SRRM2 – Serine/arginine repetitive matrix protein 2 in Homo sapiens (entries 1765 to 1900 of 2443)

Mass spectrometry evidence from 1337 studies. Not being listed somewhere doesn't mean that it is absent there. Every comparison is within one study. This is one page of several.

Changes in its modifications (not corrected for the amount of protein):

S2581 phosphorylation (Q9UQ35): human RPE-1 retinal pigment epithelial cells | DYRK1A(WT)-SFB overexpression vs parental | 1.4× higher (n=4)
S2581 phosphorylation (Q9UQ35): human RPE-1 retinal pigment epithelial cells | kinase-dead DYRK1A(K188R)-SFB vs wild-type DYRK1A-SFB overexpression | 1.5× lower (n=4)
S2581 phosphorylation (Q9UQ35): differentiated human SGBS adipocytes at day 12 | 2 µM rosiglitazone vs solvent control | 11× higher (n=4)
S2581 phosphorylation (Q9UQ35): differentiated human SGBS adipocytes at day 12 vs human SGBS preadipocytes | differentiated adipocytes (solvent) vs preadipocytes | 17× lower (n=4)
S265 phosphorylation (Q9UQ35): human MIA PaCa-2 pancreatic cancer cells | MRTX1257 (24 h) vs DMSO | 3× higher (n=4)
S2664 phosphorylation (Q9UQ35): human DLD-1 cells | 10% serum (10 min) vs untreated | 3.8× lower (n=4)
S2664 phosphorylation (Q9UQ35): human HMEC-1 microvascular endothelial cells | calcium ionophore-derived EVs (30 min) vs PBS | 1.9× higher (n=3)
S2664 phosphorylation (Q9UQ35): human skin-derived mast cells cultured from skin | SCF (8 min) vs untreated | 4.9× lower (n=3)
S2664 phosphorylation (Q9UQ35): human skin-derived mast cells cultured from skin | SCF (30 min) vs untreated | 5.6× lower (n=3)
S2664 phosphorylation (Q9UQ35): human skin-derived mast cells cultured from foreskin tissue | SCF (8 min) vs untreated | 4.9× lower (n=3)
S2664 phosphorylation (Q9UQ35): human skin-derived mast cells cultured from foreskin tissue | SCF (30 min) vs untreated | 5.6× lower (n=3)
S2675 phosphorylation (Q9UQ35): human PANC-1 pancreatic carcinoma cells | vvDD-IL2 vaccinia virus infection vs mock | 1.5× higher (n=4)
S2677 phosphorylation (Q9UQ35): human PANC-1 pancreatic carcinoma cells | vvDD-IL2 vaccinia virus infection vs mock | 1.4× higher (n=4)
S268 phosphorylation (Q9UQ35): human pancreatic ductal adenocarcinoma cells | copanlisib (24 h) vs vehicle control (24 h) | 2× higher (n=3)
S268 phosphorylation (Q9UQ35): human pancreatic ductal adenocarcinoma cells | copanlisib plus subasumstat (24 h) vs vehicle control (24 h) | 2× higher (n=3)
S2684 phosphorylation (Q9UQ35): human PANC-1 pancreatic carcinoma cells | vvDD-IL2 vaccinia virus infection vs mock | 1.4× higher (n=4)
S2684 phosphorylation (Q9UQ35): human retinal pigment epithelial cells | USP7 inhibitor (2 h) vs untreated | 1.5× lower (n=3)
S2684 phosphorylation (Q9UQ35): human retinal pigment epithelial cells | USP7 inhibitor (4 h) vs untreated | 1.4× lower (n=2)
S2684 phosphorylation (Q9UQ35): human retinal pigment epithelial cells | okadaic acid vs untreated | 1.5× higher (n=3)
S2684 phosphorylation (Q9UQ35): differentiated human SGBS adipocytes at day 12 | 2 µM rosiglitazone vs solvent control | 4× higher (n=4)
S2684 phosphorylation (Q9UQ35): differentiated human SGBS adipocytes at day 12 vs human SGBS preadipocytes | differentiated adipocytes (solvent) vs preadipocytes | 10× lower (n=4)
S2684 phosphorylation (Q9UQ35): human skin-derived mast cells cultured from skin | SCF (30 min) vs untreated | 3.1× higher (n=3)
S2684 phosphorylation (Q9UQ35): human skin-derived mast cells cultured from foreskin tissue | SCF (30 min) vs untreated | 3.1× higher (n=3)
S2684 phosphorylation (Q9UQ35): human SW-480 colorectal adenocarcinoma cells | LB-100 (4 µM, 12 h) vs untreated | 1.6× lower (n=4)
S2688 phosphorylation (Q9UQ35): human HaCaT cells | 10% serum (10 min) vs untreated | 28× lower (n=4)
S2688 phosphorylation (Q9UQ35): human MIA PaCa-2 cells | 10% serum (10 min) vs untreated | 3.2× lower (n=4)
S2688 phosphorylation (Q9UQ35): human SW-480 colorectal adenocarcinoma cells | LB-100 (4 µM, 12 h) vs untreated | 1.6× lower (n=4)
S2688 phosphorylation (Q9UQ35): human SW837 colorectal cancer cells | MRTX1257 (24 h) vs DMSO | 1.5× higher (n=4)
S2688 phosphorylation (Q9UQ35): human SW837 colorectal cancer cells | MRTX1257 (72 h) vs DMSO | 1.8× higher (n=4)
S2690 phosphorylation (Q9UQ35): human 59M ovarian cancer cells | CT45 siRNA vs control siRNA, untreated | 3.2× higher (n=4)
S2690 phosphorylation (Q9UQ35): human 59M ovarian cancer cells | CT45 siRNA vs control siRNA, carboplatin | 2.9× higher (n=4)
S2690 phosphorylation (Q9UQ35): human BT-474 cells | 10% serum (10 min) vs untreated | 1.9× higher (n=4)
S2690 phosphorylation (Q9UQ35): human ML-1 cells | 10% serum (10 min) vs untreated | 17× higher (n=4)
S2690 phosphorylation (Q9UQ35): human OVCAR5 ovarian cancer cells | cisplatin for 24 h vs untreated, V5 control cells | 2.2× higher (n=4)
S2690 phosphorylation (Q9UQ35): human OVCAR5 ovarian cancer cells | cisplatin for 24 h vs untreated, V5-CT45 cells | 3.4× higher (n=4)
S2692 phosphorylation (Q9UQ35): human 59M ovarian cancer cells | CT45 siRNA vs control siRNA, untreated | 1.7× higher (n=4)
S2692 phosphorylation (Q9UQ35): human 59M ovarian cancer cells | CT45 siRNA vs control siRNA, carboplatin | 1.7× higher (n=4)
S2692 phosphorylation (Q9UQ35): human HCT116 cells | Salmonella infection (2 h) vs uninfected | 1.5× higher (n=3)
S2692 phosphorylation (Q9UQ35): human HMEC-1 microvascular endothelial cells | calcium ionophore-derived EVs (30 min) vs PBS | 1.7× higher (n=3)
S2692 phosphorylation (Q9UQ35): human retinal pigment epithelial cells | USP7 inhibitor (2 h) vs untreated | 1.5× lower (n=3)
S2692 phosphorylation (Q9UQ35): human skin-derived mast cells cultured from skin | SCF (30 min) vs untreated | 2.5× lower (n=3)
S2692 phosphorylation (Q9UQ35): human skin-derived mast cells cultured from foreskin tissue | SCF (30 min) vs untreated | 2.5× lower (n=3)
S2694 phosphorylation (Q9UQ35): human 59M ovarian cancer cells | CT45 siRNA vs control siRNA, untreated | 1.7× higher (n=4)
S2694 phosphorylation (Q9UQ35): human 59M ovarian cancer cells | CT45 siRNA vs control siRNA, carboplatin | 1.8× higher (n=4)
S2694 phosphorylation (Q9UQ35): human NCI-H358 lung cancer cells | MRTX1257 (72 h) vs DMSO | 1.4× higher (n=4)
S2694 phosphorylation (Q9UQ35): human HCT116 cells | Salmonella infection for 2 h vs 30 min | 1.6× higher (n=3)
S2694 phosphorylation (Q9UQ35): human RPE-1 retinal pigment epithelial cells | DYRK1A(WT)-SFB overexpression vs parental | 1.8× higher (n=4)
S2694 phosphorylation (Q9UQ35): human RPE-1 retinal pigment epithelial cells | kinase-dead DYRK1A(K188R)-SFB vs wild-type DYRK1A-SFB overexpression | 1.8× lower (n=4)
S2694 phosphorylation (Q9UQ35): differentiated human SGBS adipocytes at day 12 | 2 µM rosiglitazone vs solvent control | 1.5× lower (n=4)
S2694 phosphorylation (Q9UQ35): differentiated human SGBS adipocytes at day 12 vs human SGBS preadipocytes | differentiated adipocytes (solvent) vs preadipocytes | 1.7× lower (n=4)
S2694 phosphorylation (Q9UQ35): human skin-derived mast cells cultured from skin | SCF (8 min) vs untreated | 1.6× lower (n=3)
S2694 phosphorylation (Q9UQ35): human skin-derived mast cells cultured from skin | SCF (30 min) vs untreated | 3.1× lower (n=3)
S2694 phosphorylation (Q9UQ35): human skin-derived mast cells cultured from foreskin tissue | SCF (8 min) vs untreated | 1.6× lower (n=3)
S2694 phosphorylation (Q9UQ35): human skin-derived mast cells cultured from foreskin tissue | SCF (30 min) vs untreated | 3.1× lower (n=3)
S2694 phosphorylation (Q9UQ35): human pluripotent stem cells differentiating into cerebral organoids | 8 days vs 0 min of differentiation | 1.3× lower (n=4)
S270 phosphorylation (Q9UQ35): human pancreatic ductal adenocarcinoma cells | copanlisib (24 h) vs vehicle control (24 h) | 1.8× higher (n=3)
S270 phosphorylation (Q9UQ35): human pancreatic ductal adenocarcinoma cells | copanlisib plus subasumstat (24 h) vs vehicle control (24 h) | 1.7× higher (n=3)
S2702 phosphorylation (Q9UQ35): human foreskin fibroblast HFF-1 cells | monkeypox virus infection (12 h) vs mock | 1.6× lower (n=5)
S2702 phosphorylation (Q9UQ35): human RPE-1 retinal pigment epithelial cells | DYRK1A(WT)-SFB overexpression vs parental | 1.4× higher (n=4)
S2702 phosphorylation (Q9UQ35): human RPE-1 retinal pigment epithelial cells | kinase-dead DYRK1A(K188R)-SFB vs wild-type DYRK1A-SFB overexpression | 1.4× lower (n=4)
S2702 phosphorylation (Q9UQ35): human SW-480 colorectal adenocarcinoma cells | LB-100 (4 µM, 12 h) vs untreated | 1.5× lower (n=4)
S2702 and/or S2706 phosphorylation (Q9UQ35): human A549-ACE2 cells | SARS-CoV-2 infection (24 h) vs mock | 1.7× lower (n=3)
S2706 phosphorylation (Q9UQ35): human HCT116 cells | Salmonella infection (30 min) vs uninfected | 1.5× lower (n=3)
S2706 phosphorylation (Q9UQ35): human foreskin fibroblast HFF-1 cells | monkeypox virus infection (12 h) vs mock | 1.5× lower (n=5)
S2706 phosphorylation (Q9UQ35): human RPE1 epithelial cells | DYRK1B-SFB overexpression (doxycycline, 36 h) vs DYRK1B control line | 1.4× lower (n=2)
S271 phosphorylation (Q9UQ35): human pancreatic ductal adenocarcinoma cells | copanlisib (24 h) vs vehicle control (24 h) | 2× higher (n=3)
S271 phosphorylation (Q9UQ35): human pancreatic ductal adenocarcinoma cells | copanlisib plus subasumstat (24 h) vs vehicle control (24 h) | 2× higher (n=3)
S2727 phosphorylation (Q9UQ35): human SW837 colorectal cancer cells | MRTX1257 (24 h) vs DMSO | 2.2× higher (n=4)
S2727 phosphorylation (Q9UQ35): human SW837 colorectal cancer cells | MRTX1257 (72 h) vs DMSO | 4.2× higher (n=4)
S2727 and/or S2729 phosphorylation (Q9UQ35): human iPSC-derived alveolar epithelial type 2 cells carrying doxycycline-inducible KRAS G12D | doxycycline-induced KRAS G12D vs vehicle | 1.4× higher (n=4)
S2727 and/or S2729 phosphorylation (Q9UQ35): human retinal pigment epithelial cells | okadaic acid vs untreated | 1.5× lower (n=3)
S2729 phosphorylation (Q9UQ35): human SW837 colorectal cancer cells | MRTX1257 (72 h) vs DMSO | 5.1× higher (n=4)
S2731 phosphorylation (Q9UQ35): human PANC-1 pancreatic carcinoma cells | vvDD-IL2 vaccinia virus infection vs mock | 1.9× higher (n=4)
S2740 phosphorylation (Q9UQ35): human retinal pigment epithelial cells | okadaic acid vs untreated | 1.4× lower (n=3)
S295 phosphorylation (Q9UQ35): human Jurkat T cells | activation for 6 h vs unstimulated | 3.7× higher (n=3)
S295 phosphorylation (Q9UQ35): differentiated human SGBS adipocytes at day 12 | 2 µM rosiglitazone vs solvent control | 1.7× lower (n=4)
S295 phosphorylation (Q9UQ35): human pluripotent stem cells differentiating into cerebral organoids | 4 days vs 0 min of differentiation | 1.3× lower (n=4)
S295 phosphorylation (Q9UQ35): human SW-480 colorectal adenocarcinoma cells | LB-100 (4 µM, 12 h) vs untreated | 1.5× lower (n=4)
S295 phosphorylation (Q9UQ35): human SW837 colorectal cancer cells | MRTX1257 (72 h) vs DMSO | 1.8× higher (n=4)
S295 and/or S297 phosphorylation (Q9UQ35): human 59M ovarian cancer cells | CT45 siRNA vs control siRNA, untreated | 1.6× higher (n=4)
S295 and/or S297 phosphorylation (Q9UQ35): human 59M ovarian cancer cells | CT45 siRNA vs control siRNA, carboplatin | 2.1× higher (n=4)
S295 and/or S297 phosphorylation (Q9UQ35): mononuclear cells from acute myeloid leukemia patient blood, snap-frozen | overnight delay vs direct processing, both snap-frozen | 6.3× lower (n=2)
S295 and/or S297 phosphorylation (Q9UQ35): human OVCAR5 ovarian cancer cells | cisplatin for 24 h vs untreated, V5 control cells | 2.6× higher (n=4)
S295 and/or S297 phosphorylation (Q9UQ35): human OVCAR5 ovarian cancer cells | cisplatin for 24 h vs untreated, V5-CT45 cells | 2.5× higher (n=4)
S297 phosphorylation (Q9UQ35): human MIA PaCa-2 pancreatic cancer cells | MRTX1257 (24 h) vs DMSO | 3× higher (n=4)
S297 phosphorylation (Q9UQ35): primary human monocyte-derived macrophages differentiated in vitro from blood CD14+ monocytes | M2a (M-CSF, then IL-4 and IL-13) vs M1 (GM-CSF, then LPS and IFN-γ) | 3.4× lower (n=4)
S297 phosphorylation (Q9UQ35): differentiated human SGBS adipocytes at day 12 | 2 µM rosiglitazone vs solvent control | 1.6× lower (n=4)
S297 phosphorylation (Q9UQ35): human SW-480 colorectal adenocarcinoma cells | LB-100 (4 µM, 12 h) vs untreated | 1.5× lower (n=4)
S297 phosphorylation (Q9UQ35): human SW837 colorectal cancer cells | MRTX1257 (24 h) vs DMSO | 1.4× higher (n=4)
S297 phosphorylation (Q9UQ35): human SW837 colorectal cancer cells | MRTX1257 (72 h) vs DMSO | 2.2× higher (n=4)
S300 phosphorylation (Q9UQ35): human Jurkat T cells | activation for 6 h vs unstimulated | 3× higher (n=3)
S300 phosphorylation (Q9UQ35): human RPE1 epithelial cells | DYRK1B-SFB overexpression (doxycycline, 36 h) vs DYRK1B control line | 1.5× lower (n=2)
S300 phosphorylation (Q9UQ35): differentiated human SGBS adipocytes at day 12 | 2 µM rosiglitazone vs solvent control | 3.1× lower (n=4)
S300 phosphorylation (Q9UQ35): differentiated human SGBS adipocytes at day 12 vs human SGBS preadipocytes | differentiated adipocytes (solvent) vs preadipocytes | 3.7× higher (n=4)
S311 phosphorylation (Q9UQ35): human HEL erythroleukemia cells carrying JAK2 V617F | YBX1 shRNA knockdown vs non-targeting shRNA | 13× higher (n=4)
S317 phosphorylation (Q9UQ35): human A549 cells | HBSS starvation (1 h) vs fed DMEM | 2.3× higher (n=6)
S322 phosphorylation (Q9UQ35): human 5637 bladder cancer cells | hypoxia and glucose deprivation vs normoxia and glucose-replete | 3.3× higher (n=3)
S322 phosphorylation (Q9UQ35): human 59M ovarian cancer cells | CT45 siRNA vs control siRNA, untreated | 3.3× higher (n=4)
S322 phosphorylation (Q9UQ35): left ventricle myocardium of adult humans | advanced heart failure vs non-failing control | 1.6× higher (n=8)
S322 phosphorylation (Q9UQ35): human Jurkat T cells | activation for 18 h vs unstimulated | 1.5× lower (n=3)
S322 phosphorylation (Q9UQ35): human retinal pigment epithelial cells | okadaic acid vs untreated | 1.4× lower (n=3)
S323 phosphorylation (Q9UQ35): human 59M ovarian cancer cells | CT45 siRNA vs control siRNA, untreated | 3.1× higher (n=4)
S323 phosphorylation (Q9UQ35): human BE(2)-C MYCN-amplified neuroblastoma cells | MitoQ vs untreated | quantified only in MitoQ (n=3)
S323 phosphorylation (Q9UQ35): human retinal pigment epithelial cells | okadaic acid vs untreated | 1.5× lower (n=3)
S332 phosphorylation (Q9UQ35): differentiated human SGBS adipocytes at day 12 vs human SGBS preadipocytes | differentiated adipocytes (solvent) vs preadipocytes | 13× lower (n=4)
S333 phosphorylation (Q9UQ35): human OVCAR5 ovarian cancer cells | cisplatin for 24 h vs untreated, V5-CT45 cells | 1.8× lower (n=4)
S333 phosphorylation (Q9UQ35): human retinal pigment epithelial cells | okadaic acid vs untreated | 1.4× lower (n=3)
S333 phosphorylation (Q9UQ35): differentiated human SGBS adipocytes at day 12 | 2 µM rosiglitazone vs solvent control | 8.7× higher (n=4)
S333 phosphorylation (Q9UQ35): differentiated human SGBS adipocytes at day 12 vs human SGBS preadipocytes | differentiated adipocytes (solvent) vs preadipocytes | 29× lower (n=4)
S333 phosphorylation (Q9UQ35): CMAS knockout THP-1 macrophages stimulated with LPS | soluble Siglec-9 glycopolypeptide vs vehicle, both with LPS for 5 min | 1.4× higher (n=3)
S346 phosphorylation (Q9UQ35): human HCT116 cells | Salmonella infection (30 min) vs uninfected | 1.9× lower (n=3)
S346 and/or T348 phosphorylation (Q9UQ35): differentiated human SGBS adipocytes at day 12 | 2 µM rosiglitazone vs solvent control | 2.5× higher (n=4)
S346 and/or T348 phosphorylation (Q9UQ35): differentiated human SGBS adipocytes at day 12 vs human SGBS preadipocytes | differentiated adipocytes (solvent) vs preadipocytes | 4.4× lower (n=4)
S351 phosphorylation (Q9UQ35): human 59M ovarian cancer cells | CT45 siRNA vs control siRNA, untreated | 1.6× higher (n=4)
S351 phosphorylation (Q9UQ35): human 59M ovarian cancer cells | CT45 siRNA vs control siRNA, carboplatin | 1.8× higher (n=4)
S351 phosphorylation (Q9UQ35): human NCI-H358 lung cancer cells | MRTX1257 (24 h) vs DMSO | 1.3× higher (n=4)
S351 phosphorylation (Q9UQ35): human HepG2 cells | 10% serum (10 min) vs untreated | 7.3× lower (n=4)
S351 phosphorylation (Q9UQ35): human MIA PaCa-2 pancreatic cancer cells | MRTX1257 (24 h) vs DMSO | 1.4× higher (n=4)
S353 phosphorylation (Q9UQ35): human 59M ovarian cancer cells | CT45 siRNA vs control siRNA, untreated | 1.6× higher (n=4)
S353 phosphorylation (Q9UQ35): human 59M ovarian cancer cells | CT45 siRNA vs control siRNA, carboplatin | 1.8× higher (n=4)
S353 phosphorylation (Q9UQ35): human NCI-H358 lung cancer cells | MRTX1257 (72 h) vs DMSO | 1.3× higher (n=4)
S353 phosphorylation (Q9UQ35): human MIA PaCa-2 pancreatic cancer cells | MRTX1257 (24 h) vs DMSO | 1.8× higher (n=4)
S353 phosphorylation (Q9UQ35): human MM.1S multiple myeloma cells | z-VAD-FMK added to carfilzomib vs carfilzomib alone | 3.7× lower (n=3)
S353 phosphorylation (Q9UQ35): human pluripotent stem cells differentiating into cerebral organoids | 4 days vs 0 min of differentiation | 1.4× lower (n=4)
S353 phosphorylation (Q9UQ35): human pluripotent stem cells differentiating into cerebral organoids | 8 days vs 0 min of differentiation | 1.4× lower (n=4)
S353 phosphorylation (Q9UQ35): human SW837 colorectal cancer cells | MRTX1257 (24 h) vs DMSO | 1.4× higher (n=4)
S353 phosphorylation (Q9UQ35): human SW837 colorectal cancer cells | MRTX1257 (72 h) vs DMSO | 3.1× higher (n=4)
S357 phosphorylation (Q9UQ35): human 59M ovarian cancer cells | CT45 siRNA vs control siRNA, untreated | 2.6× higher (n=4)
S357 phosphorylation (Q9UQ35): human ML-1 cells | 10% serum (10 min) vs untreated | 1.6× lower (n=4)
S358 phosphorylation (Q9UQ35): human DLD-1 cells | 10% serum (10 min) vs untreated | 1.6× lower (n=4)
S358 phosphorylation (Q9UQ35): human HCT116 cells | Salmonella infection (30 min) vs uninfected | 1.8× lower (n=3)
S358 phosphorylation (Q9UQ35): human iPSC-derived alveolar epithelial type 2 cells carrying doxycycline-inducible KRAS G12D | doxycycline-induced KRAS G12D vs vehicle | 1.7× lower (n=4)
S358 phosphorylation (Q9UQ35): human ML-1 cells | 10% serum (10 min) vs untreated | 580× lower (n=4)
S377 phosphorylation (Q9UQ35): human NCI-H358 lung cancer cells | MRTX1257 (24 h) vs DMSO | 1.3× higher (n=4)
S377 phosphorylation (Q9UQ35): differentiated human SGBS adipocytes at day 12 | 2 µM rosiglitazone vs solvent control | 3× higher (n=4)
S377 phosphorylation (Q9UQ35): differentiated human SGBS adipocytes at day 12 vs human SGBS preadipocytes | differentiated adipocytes (solvent) vs preadipocytes | 1.9× lower (n=4)